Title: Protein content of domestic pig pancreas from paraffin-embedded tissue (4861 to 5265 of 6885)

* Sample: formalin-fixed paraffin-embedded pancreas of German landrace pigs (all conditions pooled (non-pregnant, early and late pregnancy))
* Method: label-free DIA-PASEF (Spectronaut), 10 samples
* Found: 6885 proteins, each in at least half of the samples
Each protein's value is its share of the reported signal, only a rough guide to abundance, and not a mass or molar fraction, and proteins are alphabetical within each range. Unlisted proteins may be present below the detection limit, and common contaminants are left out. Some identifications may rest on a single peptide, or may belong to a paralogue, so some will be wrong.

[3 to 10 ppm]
symbol	protein name
ABAT	4-aminobutyrate aminotransferase, mitochondrial
ABCA5	ATP binding cassette subfamily A member 5
ABCD1	ATP binding cassette subfamily D member 1
ABHD17A	Abhydrolase domain containing 17A
ABL2	Tyrosine-protein kinase
ACD	ACD shelterin complex subunit and telomerase recruitment factor
ACE2	Angiotensin-converting enzyme
ACOX3	Acyl-coenzyme A oxidase
ADAL	Gamma-tubulin complex component
AK4	Adenylate kinase 4
AKAP7	A-kinase anchoring protein 7
AKTIP	AKT-interacting protein
ALDH1B1	Aldehyde dehydrogenase X, mitochondrial
ARHGAP24	Rho GTPase activating protein 24
ARHGAP25	Rho GTPase activating protein 25
ARIH2	RBR-type E3 ubiquitin transferase
ASAP1	Arf-GAP with SH3 domain, ANK repeat and PH domain-containing protein 1 isoform 1
ASAP2	ArfGAP with SH3 domain, ankyrin repeat and PH domain 2
ASPA	Aspartoacylase
ATG13	Autophagy related 13
ATP7B	P-type Cu(+) transporter
ATXN1L	Ataxin 1 like
B3GLCT	Beta 3-glucosyltransferase
BECN1	Beclin-1
BLOC1S4	Biogenesis of lysosomal organelles complex 1 subunit 4
BMP2K	BMP2 inducible kinase
BMS1	BMS1 ribosome biosis factor
BRSK2	BR serine/threonine kinase 2
C6	Complement component C6
C9orf78	Chromosome 9 open reading frame 78
CA5B	Carbonic anhydrase
CADPS	Calcium dependent secretion activator
CAMK2G	calcium/calmodulin-dependent protein kinase
CAMSAP1	Calmodulin regulated spectrin associated protein 1
CANT1	Calcium activated nucleotidase 1
CARTPT	Cocaine- and amphetamine-regulated transcript protein
CCDC102A	Coiled-coil domain-containing protein 102A
CCDC50	Coiled-coil domain containing 50
CCDC91	Coiled-coil domain containing 91
CCDC97	Coiled-coil domain containing 97
CCNT1	Cyclin-T1
CCNY	Cyclin Y
CD40	Tumor necrosis factor receptor superfamily member 5
CDC42BPA	non-specific serine/threonine protein kinase
CDK12	Cyclin-dependent kinase 12
CFAP410	Cilia and flagella associated protein 410
CFTR	Cystic fibrosis transmembrane conductance regulator
CHKA	ethanolamine kinase
CIC	Capicua transcriptional repressor
CIDEA	inositol-phosphate phosphatase
CLEC16A	C-type lectin domain containing 16A
CLIC5	Chloride intracellular channel protein
CLSTN1	Calsyntenin 1
CLTRN	Collectrin
CNOT4	CCR4-NOT transcription complex subunit 4
CNTN1	Contactin-1
COL21A1	Collagen type XXI alpha 1 chain
COMMD8	COMM domain containing 8
CORO1A	Coronin
COX20	Cytochrome c oxidase assembly protein COX20, mitochondrial
CRMP1	Collapsin response mediator protein 1
CRTC2	CREB regulated transcription coactivator 2
CSRP2	Cysteine and glycine rich protein 2
CST6	Cystatin E/M
CTSF	Cathepsin F
CTSH	Pro-cathepsin H
CWC22	Pre-mRNA-splicing factor CWC22 homolog
CWC27	Spliceosome-associated protein CWC27 homolog
CYB5D2	Neuferricin
DCTPP1	dCTP pyrophosphatase 1
DDA1	DET1- and DDB1-associated protein 1
DDIT4	DNA damage-inducible transcript 4 protein
DECR2	Peroxisomal 2,4-dienoyl-CoA reductase [(3E)-enoyl-CoA-producing]
DENND2D	DENN domain containing 2D
DGCR8	DGCR8 microprocessor complex subunit
DGKD	Diacylglycerol kinase
DIP2A	Disco interacting protein 2 homolog A
DIP2C	Disco interacting protein 2 homolog C
DIPK2A	Divergent protein kinase domain 2A
DMAC1	Distal membrane arm assembly component 1
DMAP1	DNA methyltransferase 1 associated protein 1
DMXL1	Dmx like 1
DNAJC19	Mitochondrial import inner membrane translocase subunit TIM14
DNM1	dynamin GTPase
DOCK6	Dedicator of cytokinesis 6
DOCK9	Dedicator of cytokinesis 9
EDEM2	alpha-1,2-Mannosidase
EIF4EBP2	Eukaryotic translation initiation factor 4E binding protein 2
ELF1	E74 like ETS transcription factor 1
ELN	Elastin
ELP4	Elongator complex protein 4
ELP5	Elongator complex protein 5
ENG	Endoglin
ENPP6	Glycerophosphocholine cholinephosphodiesterase ENPP6
EPS8	Epidermal growth factor receptor pathway substrate 8
ERC1	ELKS/RAB6-interacting/CAST family member 1
ETV6	ETS variant transcription factor 6
EVI5L	Ecotropic viral integration site 5 like
F12	Coagulation factor XII
FCER1G	High affinity immunoglobulin epsilon receptor subunit gamma
FCHO2	F-BAR domain only protein 2
FCN1	Ficolin-1
FES	Tyrosine-protein kinase
FGFR1	Fibroblast growth factor receptor
FMO2	Flavin-containing monooxygenase
FMR1	FMRP translational regulator 1
FRAS1	Fraser extracellular matrix complex subunit 1
FUNDC2	FUN14 domain-containing protein 2
FURIN	furin
FUT8	Alpha-(1,6)-fucosyltransferase
GAB1	GRB2 associated binding protein 1
GAB2	GRB2 associated binding protein 2
GALNT2	Polypeptide N-acetylgalactosaminyltransferase
GAN	Gigaxonin
GANC	Glucosidase alpha, neutral C
GBP7	Guanylate binding protein 7
GCKR	Glucokinase regulator
GCLM	GCS light chain
GFOD2	Glucose-fructose oxidoreductase domain-containing protein 2
GGA2	Golgi associated, gamma adaptin ear containing, ARF binding protein 2
GK	glycerol kinase
GLRX5	Glutaredoxin 5
GMEB2	Glucocorticoid modulatory element binding protein 2
GNG11	Guanine nucleotide-binding protein subunit gamma
GNL2	Nucleolar GTP-binding protein 2
GNPTAB	N-acetylglucosamine-1-phosphate transferase subunits alpha and beta
GPKOW	G-patch domain and KOW motifs-containing protein
GPRC5B	G protein-coupled receptor class C group 5 member B
GSTCD	Glutathione S-transferase C-terminal domain-containing protein
GTF2E1	General transcription factor IIE subunit 1
GTF3C3	General transcription factor IIIC subunit 3
HCLS1	Hematopoietic cell-specific Lyn substrate 1
HECTD1	E3 ubiquitin-protein ligase
HEXB	Beta-hexosaminidase subunit beta
HEXD	beta-N-acetylhexosaminidase
HEXIM1	HEXIM P-TEFb complex subunit 1
HHIP	Hedgehog-interacting protein
HMBOX1	Homeobox containing 1
HMG20A	High mobility group protein 20A
HOMER1	Homer scaffold protein 1
HPN	Hepsin
HSD11B1	11-beta-hydroxysteroid dehydrogenase 1
HSD17B7	3beta-hydroxysteroid 3-dehydrogenase
HSPA4L	Heat shock protein family A (Hsp70) member 4 like
HTD2	Hydroxyacyl-thioester dehydratase type 2
HYAL2	Hyaluronidase
IGF2	Insulin-like growth factor 2
IGFBP2	Insulin-like growth factor-binding protein 2
IKBKG	NF-kappa-B essential modulator
INTS11	Integrator complex subunit 11
INTS3	Integrator complex subunit 3
INTS5	Integrator complex subunit 5
IRF3	Interferon regulatory factor 3
ISCA1	Iron-sulfur cluster assembly 1 homolog, mitochondrial
ISCU	Iron-sulfur cluster assembly enzyme
ISG20L2	Interferon stimulated exonuclease gene 20 like 2
ISY1	ISY1 splicing factor homolog
ITFG1	Integrin alpha FG-GAP repeat containing 1
ITFG2	Integrin alpha FG-GAP repeat containing 2
ITGA9	Integrin subunit alpha 9
ITIH3	Inter-alpha-trypsin inhibitor heavy chain H3
ITSN1	Intersectin 1
ITSN2	Intersectin 2
KCNMA1	Calcium-activated potassium channel subunit alpha-1
KDF1	Keratinocyte differentiation factor 1
KIF13A	Kinesin family member 13A
KIF3A	Kinesin-like protein
KIFBP	KIF-binding protein
KIT	Mast/stem cell growth factor receptor Kit
LAMTOR1	Late endosomal/lysosomal adaptor, MAPK and MTOR activator 1
LMTK2	Lemur tyrosine kinase 2
LNX1	E3 ubiquitin-protein ligase LNX isoform X1
LRRFIP2	Leucine-rich repeat flightless-interacting protein 2
LTF	Lactotransferrin
LUZP1	Leucine zipper protein 1
MAGI3	Membrane-associated guanylate kinase, WW and PDZ domain-containing protein 3
MANBAL	Mannosidase beta like
MANSC1	MANSC domain containing 1
MAP4K3	non-specific serine/threonine protein kinase
MATK	Tyrosine-protein kinase
MAX	Protein max
MBNL2	Muscleblind like splicing regulator 2
MED16	Mediator of RNA polymerase II transcription subunit 16
MED24	Mediator of RNA polymerase II transcription subunit 24
MED31	Mediator of RNA polymerase II transcription subunit 31
MED8	Mediator of RNA polymerase II transcription subunit 8
MED9	Mediator of RNA polymerase II transcription subunit 9
METTL1	tRNA (guanine-N(7)-)-methyltransferase
METTL3	mRNA m(6)A methyltransferase
MFGE8	Lactadherin
MFSD6	Major facilitator superfamily domain-containing protein 6
MGAT4A	Alpha-1,3-mannosyl-glycoprotein 4-beta-N-acetylglucosaminyltransferase A
MIDEAS	Mitotic deacetylase associated SANT domain protein
MLF2	Myeloid leukemia factor 2
MMAB	Metabolism of cobalamin associated B
MOCS2	Molybdopterin synthase catalytic subunit
MPP7	MAGUK p55 subfamily member 7
MRPL10	Large ribosomal subunit protein uL10m
MRPL20	39S ribosomal protein L20, mitochondrial isoform 1
MRPL3	Large ribosomal subunit protein uL3m
MRPL39	Mitochondrial ribosomal protein L39
MRPL54	Large ribosomal subunit protein mL54
MRPL57	Mitochondrial ribosomal protein L57
MT-ND2	NADH-ubiquinone oxidoreductase chain 2
MT1C	Metallothionein-1C
MTMR2	Myotubularin-related protein 2
MTMR3	Phosphatidylinositol-3-phosphate phosphatase
MTRES1	Mitochondrial transcription rescue factor 1
MTSS1	MTSS I-BAR domain containing 1
MTX3	Metaxin
MVK	mevalonate kinase
MYL6B	Myosin light chain 6B
MYO5B	Myosin VB
MYRIP	Myosin VIIA and Rab interacting protein
NCBP2AS2	NCBP2 antisense 2 (head to head)
NCOA1	Nuclear receptor coactivator 1
NCOA6	Nuclear receptor coactivator 6
NDC1	Nucleoporin NDC1
NDE1	NudE neurodevelopment protein 1
NECAP2	NECAP endocytosis associated 2
NF2	Neurofibromin 2
NPTX2	Neuronal pentraxin 2
NRBF2	Nuclear receptor binding factor 2
NRCAM	Neuronal cell adhesion molecule
NSUN4	5-methylcytosine rRNA methyltransferase NSUN4
NSUN6	NOP2/Sun RNA methyltransferase 6
NUP153	Nucleoporin 153
NUP160	Nucleoporin 160
NUP58	Nucleoporin 58
NXT2	Nuclear transport factor 2 like export factor 2
OAS1	2'-5'-oligoadenylate synthase 1
OSBPL11	Oxysterol binding protein like 11
P4HA1	Prolyl 4-hydroxylase subunit alpha-1
PAG1	Phosphoprotein membrane anchor with glycosphingolipid microdomains 1
PAOX	Polyamine oxidase
PARN	Poly(A)-specific ribonuclease PARN
PCBP4	Poly(rC) binding protein 4
PCIF1	PDX1 C-terminal inhibiting factor 1
PCK1	Phosphoenolpyruvate carboxykinase, cytosolic [GTP]
PCOLCE	Procollagen C-endopeptidase enhancer
PDLIM2	PDZ and LIM domain protein 2
PDLIM4	PDZ and LIM domain protein 4
PDP2	Pyruvate dehyrogenase phosphatase catalytic subunit 2
PECR	Peroxisomal trans-2-enoyl-CoA reductase
PEX3	Peroxisomal assembly protein PEX3
PGPEP1	Pyroglutamyl-peptidase I
PHLDB1	Pleckstrin homology like domain family B member 1
PHYHIPL	Fibronectin type-III domain-containing protein
PIGX	Phosphatidylinositol-glycan biosynthesis class X protein
PIK3R1	Phosphatidylinositol 3-kinase regulatory subunit alpha
PIK3R4	non-specific serine/threonine protein kinase
PLEKHA1	Pleckstrin homology domain containing A1
PLOD2	procollagen-lysine 5-dioxygenase
PLXDC2	Plexin domain containing 2
PLXNB1	Plexin B1
PNISR	Arginine/serine-rich protein PNISR isoform X1
PNPLA6	Patatin like phospholipase domain containing 6
POGLUT2	Protein O-glucosyltransferase 2
POGLUT3	KDEL motif-containing protein 2
POLD4	DNA polymerase delta 4, accessory subunit
POLR2G	DNA-directed RNA polymerase subunit
POLR2M	DNA-directed RNA polymerase II subunit GRINL1A
POMT2	Dolichyl-phosphate-mannose--protein mannosyltransferase
PPP1R1A	Protein phosphatase 1 regulatory subunit 1A
PPP1R1B	Protein phosphatase 1 regulatory subunit 1B
PPP1R9A	Protein phosphatase 1 regulatory subunit 9A
PRKDC	DNA-dependent protein kinase catalytic subunit
PROC	Vitamin K-dependent protein C
PROSER2	Proline and serine rich 2
PRR13	K Homology domain-containing protein
PTAR1	Protein prenyltransferase alpha subunit repeat containing 1
PTF1A	Pancreas transcription factor 1 subunit alpha
PTPRM	protein-tyrosine-phosphatase
PWP2	PWP2 small subunit processome component
PXDN	Peroxidasin
PYGM	Alpha-1,4 glucan phosphorylase
RAB11FIP5	RAB11 family interacting protein 5
RAB8B	Ras-related protein Rab-8B
RANBP9	Ran-binding protein 9
RBCK1	RanBP-type and C3HC4-type zinc finger-containing protein 1
RBM19	RNA binding motif protein 19
RBM6	RNA binding motif protein 6
RBMS2	RNA binding motif single stranded interacting protein 2
RCOR3	REST corepressor 3
RECQL	ATP-dependent DNA helicase
REL	REL proto-onco, NF-kB subunit
REPS2	RALBP1 associated Eps domain containing 2
REX1BD	Required for excision 1-B domain containing
RFX1	Regulatory factor X1
RHBDD1	Rhomboid domain containing 1
RHBDF1	Inactive rhomboid protein
RIGI	Antiviral innate immune response receptor RIG-I
RNF11	Ring finger protein 11
RNF113B	Ring finger protein 113A
RNF126	RING-type E3 ubiquitin transferase
RNGTT	mRNA-capping enzyme
RNLS	Renalase isoform 1
RPH3AL	Rabphilin 3A like (without C2 domains)
RPP38	Ribosomal protein eL8/eL30/eS12/Gadd45 domain-containing protein
RSF1	PHD-type domain-containing protein
RUFY3	RUN and FYVE domain containing 3
S100A12	Protein S100-A12
SAAL1	Serum amyloid A like 1
SAP130	Sin3A associated protein 130
SBF1	SET binding factor 1
SCG3	Secretogranin-3
SCYL3	SCY1 like pseudokinase 3
SDCBP	PDZ domain-containing protein
SENP3	SUMO specific peptidase 3
Serpina6	Corticosteroid-binding globulin
SERPINI1	Serpin family I member 1
SFT2D2	Vesicle transport protein
SGK3	Serum/glucocorticoid regulated kinase family member 3
SH3KBP1	SH3 domain containing kinase binding protein 1
SIRT3	Sirtuin 3
SLC12A2	Solute carrier family 12 member 2
SLC17A5	Solute carrier family 17 member 5
SLC1A3	Amino acid transporter
SLC25A1	Citrate transport protein
SLC25A46	Solute carrier family 25 member 46
SLC28A3	Sodium/nucleoside cotransporter
SLC35A3	UDP-N-acetylglucosamine transporter
SLC35E1	Solute carrier family 35 member E1
SLC66A2	Solute carrier family 66 member 2
SMPD4	Sphingomyelin phosphodiesterase 4
SMTN	Uncharacterized protein
SMYD4	SET and MYND domain-containing protein 4
SPECC1L	Cytospin-A
SPTB	Spectrin beta chain
STARD13	StAR related lipid transfer domain containing 13
STAT5A	Signal transducer and activator of transcription 5A
STBD1	CBM20 domain-containing protein
STK10	non-specific serine/threonine protein kinase
STK3	Serine/threonine-protein kinase 3
STRADA	STE20-related kinase adapter protein alpha
STX3	Syntaxin 3
SUGP1	SURP and G-patch domain containing 1
SUMF1	Sulfatase modifying factor 1
SYK	Tyrosine-protein kinase SYK
SYNM	Synemin
TAB2	TGF-beta activated kinase 1 (MAP3K7) binding protein 2
TAF6	Transcription initiation factor TFIID subunit 6
TAF7	Transcription initiation factor TFIID subunit 7
TAF8	Transcription initiation factor TFIID subunit 8
TAOK2	non-specific serine/threonine protein kinase
TBC1D22A	TBC1 domain family member 22A
TBC1D30	TBC1 domain family member 30
TCN2	Transcobalamin-2
TCP11L1	T-complex 11 like 1
TDRD3	Tudor domain-containing protein 3
TECPR1	Tectonin beta-propeller repeat containing 1
TFE3	Transcription factor E3 isoform 1
THAP11	THAP domain-containing protein 11
TMSB15B	Thymosin beta
TOE1	Target of EGR1, exonuclease
TP53BP1	Tumor protein p53 binding protein 1
TRAPPC2	Trafficking protein particle complex subunit 2
TRIM47	Tripartite motif containing 47
TRRAP	Transformation/transcription domain associated protein
TSPAN14	Tetraspanin 14
TSPAN15	Tetraspanin 15
TSR2	Pre-rRNA-processing protein TSR2 homolog
TTC5	Tetratricopeptide repeat domain 5
TXNL4A	Thioredoxin-like protein
UBAC2	UBA domain containing 2
UBE2B	Ubiquitin-conjugating enzyme E2 B
UBE2G1	E2 ubiquitin-conjugating enzyme
UBR7	Ubiquitin protein ligase E3 component n-recognin 7
UNK	Unk zinc finger
USF2	Upstream transcription factor 2, c-fos interacting
USP46	Ubiquitin carboxyl-terminal hydrolase 46
USP53	Inactive ubiquitin carboxyl-terminal hydrolase 53 isoform X1
UTP3	UTP3 small subunit processome component
VASN	Vasorin
VGF	VGF nerve growth factor inducible
VIPAS39	Spermatogenesis-defective protein 39 homolog
VIRMA	Protein virilizer homolog isoform X1
VPS13D	Vacuolar protein sorting 13 homolog D
VPS37A	VPS37A subunit of ESCRT-I
VRK2	non-specific serine/threonine protein kinase
WAPL	WAPL cohesin release factor
WDR4	WD repeat domain 4
WDR55	WD repeat-containing protein 55
WDR70	WD repeat-containing protein 70
WIPI1	WD repeat domain, phosphoinositide interacting 1
WRNIP1	WRN helicase interacting protein 1
WWC1	WW and C2 domain containing 1
WWOX	WW domain-containing oxidoreductase
XBP1	X-box-binding protein 1
XRCC4	Versican core protein
YTHDF2	YTH domain-containing family protein
ZC3H13	Zinc finger CCCH-type containing 13
ZC3H4	Zinc finger CCCH-type containing 4
ZDHHC3	Palmitoyltransferase
ZFTRAF1	Zinc finger TRAF-type containing 1
ZFYVE19	Zinc finger FYVE-type containing 19
ZMAT2	Zinc finger matrin-type 2
ZMYND11	Zinc finger MYND domain-containing protein 11 isoform a
ZNF143	Zinc finger protein 143
ZNF146	Zinc finger protein 146
ZNF281	Zinc finger protein 281
ZNF428	Zinc finger protein 428
ZNF800	Zinc finger protein 800
ZNF830	Zinc finger protein 830
ZZEF1	Zinc finger ZZ-type and EF-hand domain containing 1